# HMA domain-containing protein (SAUSA300_2042), Staphylococcus aureus

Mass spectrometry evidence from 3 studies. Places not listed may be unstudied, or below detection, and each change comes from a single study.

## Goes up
- growth in milk vs growth on bovine serum, in Staphylococcus aureus JE2 (MRSA) cultures grown on agar: quantified only in Milk (n=5)

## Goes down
- 6 µM L15 (5 h) vs DMSO, in Staphylococcus aureus USA300 Lac (JE2) cells: 5.2× (n=4)
- 6 h vs 3 h of growth, in cells of Staphylococcus aureus USA300 LAC grown in TSB: 1.8× (n=4)
- 16 h vs 3 h of growth, in cells of Staphylococcus aureus USA300 LAC grown in TSB: 2× (n=4)
- growth on bovine serum vs growth on BHI, in Staphylococcus aureus JE2 (MRSA) cultures grown on agar: quantified only in BHI (n=5)
- growth in milk vs growth on BHI, in Staphylococcus aureus JE2 (MRSA) cultures grown on agar: 8.5× (n=5)